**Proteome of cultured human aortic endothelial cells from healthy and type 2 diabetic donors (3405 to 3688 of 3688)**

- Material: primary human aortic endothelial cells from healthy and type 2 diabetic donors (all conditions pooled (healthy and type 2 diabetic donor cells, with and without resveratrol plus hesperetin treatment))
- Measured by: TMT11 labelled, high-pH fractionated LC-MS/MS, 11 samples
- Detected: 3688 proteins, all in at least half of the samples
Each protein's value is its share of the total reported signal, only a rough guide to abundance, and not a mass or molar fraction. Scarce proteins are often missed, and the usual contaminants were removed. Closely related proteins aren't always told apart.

gene,share (ppm)
SYMPK,4.3
NDUFAF3,4.3
HSPA13,4.3
BRD3,4.2
PLXNB2,4.2
FAM118B,4.2
MYH6/MYH7,4.2
LYN/HCK,4.2
POLR2D,4.1
LRSAM1,4.1
SPATA20,4.1
SEC24A,4.1
FARP1,4.1
SPNS1,4.1
DR1,4.1
NADSYN1,4
CHKB,4
COMMD1,4
TTC19,4
NDUFB9,4
CLUH,4
WDR5,4
TNFRSF10C,4
TLE4/TLE1,3.9
EXOSC9,3.9
CLCN7,3.9
MRPS18A,3.9
AFAP1,3.9
XRCC1,3.9
TMEM120A,3.9
LEO1,3.8
SCLY,3.8
KIAA1671,3.8
FILIP1L,3.7
CPTP,3.7
UBTF,3.7
TAMM41,3.7
PACS2,3.7
RIMOC1,3.7
FASTKD5,3.7
VAMP2,3.7
RHOT2,3.7
PRKAB1,3.6
LARP4,3.6
MYD88,3.6
PPP1R16B,3.6
CDC27,3.6
APOL3,3.6
PPIG,3.6
CTCF,3.6
DEGS1,3.5
TGFB1,3.5
GCLC,3.5
LSG1,3.5
ARFGEF2,3.5
TRPC4/TRPC5,3.5
GALNS,3.5
NDE1/NDEL1,3.5
MED4,3.4
UBE3A,3.4
CCNB1,3.4
TRAFD1,3.4
POLD3,3.4
TRIM56,3.3
ELP1,3.3
FAM43A,3.3
RILPL1,3.2
ELMOD2,3.2
TRIP4,3.2
DTX3L,3.2
RAP2A,3.2
MZT2A/MZT2B,3.2
XAB2,3.2
SDSL,3.2
COMMD2,3.2
POGLUT1,3.2
PSMG1,3.2
WDR45B,3.2
MAGED1,3.2
MRI1,3.2
AGAP3,3.1
ZFYVE1,3.1
NDUFA10,3.1
PANK2,3.1
CTDP1,3.1
ARHGAP12,3.1
DVL3,3
TRAPPC11,3
WLS,3
CETN2,3
OSBPL10,3
UBE2F,2.9
MSTO1,2.9
CCDC86,2.8
KIF2A,2.8
DTNBP1,2.8
PPP2R5A,2.8
COASY,2.8
TFAM,2.8
VPS51,2.7
DPF2,2.7
FAM177A1,2.7
SEC11C,2.7
CLEC2B,2.7
FBXO22,2.7
LAGE3,2.7
DCP1A,2.7
EPN2,2.7
SCAF11,2.6
UEVLD,2.6
SYNJ2BP,2.6
QTRT1,2.6
FZD6,2.6
RALBP1,2.6
DLG1,2.6
YY1/ZFP42,2.6
LRRC32,2.6
OXA1L,2.6
TBC1D2B,2.6
MOSPD2,2.6
SHMT1,2.6
SRR,2.5
SNX8,2.5
WWP2,2.5
KCTD10,2.5
TIMMDC1,2.5
ZFP91,2.5
AKAP9,2.5
CWF19L1,2.5
PSME4,2.5
ARSB,2.5
MAP2K4,2.4
SMAP1,2.4
ATG4B,2.4
ZNF618,2.4
PNISR,2.4
RBM33,2.4
RFC4,2.4
LRRC8D,2.4
OTUD6B,2.3
ASAH1,2.3
AQP1,2.3
NFKBIE,2.3
SURF6,2.3
NHSL3,2.3
FYN,2.3
PPFIA1,2.3
KIFAP3,2.3
NTAN1,2.2
ABHD12,2.2
VPS16,2.2
GNL3,2.2
CCDC9,2.2
PLPP3,2.2
MTMR6,2.2
CPSF3,2.2
MRPL14,2.1
MTCL2,2.1
COL12A1,2.1
NHSL2,2.1
TRIM3,2.1
FAM111A,2
EHBP1L1,2
BAG5,2
NACC1,2
GPR89B/GPR89A,2
NUP188,2
EXOSC6,2
PPP1R10,1.9
RPAP1,1.9
INTS1,1.9
ANLN,1.9
NUDT1,1.9
NELFA,1.9
ATE1,1.9
CDK13,1.9
NOC3L,1.8
MED23,1.8
PQBP1,1.8
EVA1B,1.8
AAAS,1.7
AIG1,1.7
RRP1,1.7
BCL10,1.7
RFC1,1.7
ERCC2,1.7
POMP,1.7
RAPGEF6/RAPGEF2,1.7
STARD7,1.7
EHHADH,1.7
SYNE2,1.6
SAMD9,1.6
HSF1,1.6
RELCH,1.6
TOM1L2,1.6
FRY,1.6
ZNF318,1.6
PSEN1,1.6
SLC25A13,1.5
JTB,1.5
HECTD1,1.4
RANBP6,1.4
CNOT9,1.4
RARS2,1.4
MFAP1,1.4
RBMS2/RBMS1,1.3
ATM,1.3
AMFR,1.3
MAEA,1.3
ELP2,1.2
PDS5B,1.2
AARS2,1.2
DNAJB14,1.2
NDUFB11,1.2
UBR5,1.2
CEPT1,1.2
PRAG1,1.2
FLAD1,1.2
ITCH,1.2
TRAPPC1,1.2
PLSCR3,1.2
GYS1,1.1
TP53BP1,1.1
MICAL3,1.1
SH3KBP1,1.1
SIN3A,1.1
DDX20,1
HELZ,1
ABCD4,1
GALT,0.96
LDLR,0.95
SLFN11,0.95
SCRIB,0.94
LEMD3,0.94
MFF,0.91
BLOC1S2,0.91
NHSL1,0.91
PHACTR4,0.88
TJAP1,0.87
PLCB1,0.86
SYNE3,0.86
RABL3,0.85
CCPG1/GCC1,0.85
NOL6,0.82
PLEKHG1,0.82
CAMSAP2,0.82
RNF14,0.8
MICALL2,0.78
SSNA1,0.74
ATP8B1,0.74
BORCS6,0.71
BIRC6,0.71
ESM1,0.7
HERC1,0.7
STX6,0.67
DNAJB2,0.66
RIN2,0.61
DDX18,0.61
TRIM5,0.6
DHX16,0.59
ZC2HC1A,0.59
DHX36,0.55
TRAPPC8,0.54
ELP4,0.52
FNBP1,0.52
ABCC4/ABCB8,0.46
TNS2,0.46
AQR,0.45
USP25,0.45
PCIF1,0.42
RPP38,0.39
ATP6V0A2,0.39
SNIP1,0.37
ERICH1,0.36
MNAT1,0.33
KDM3B,0.28
CRNKL1,0.26
CKB,0.25
RNF25,0.24
ABI2,0.21
YJU2,0.2
PRRC2B,0.19
DIDO1,0.13
KHDC4,0.058